## OsJ_00497 (Uncharacterized protein), Oryza sativa

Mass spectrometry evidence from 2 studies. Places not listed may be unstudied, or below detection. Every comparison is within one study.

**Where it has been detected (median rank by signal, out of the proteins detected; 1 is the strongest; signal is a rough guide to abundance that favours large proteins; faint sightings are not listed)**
* seed	rank 1600 of 6000 (1 study)
* leaf	rank 2700 of 7700 (2 studies, 2500 to 3000)

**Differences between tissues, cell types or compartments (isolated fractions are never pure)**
* seed vs leaf, in Oryza sativa: 2.2x higher (n=3)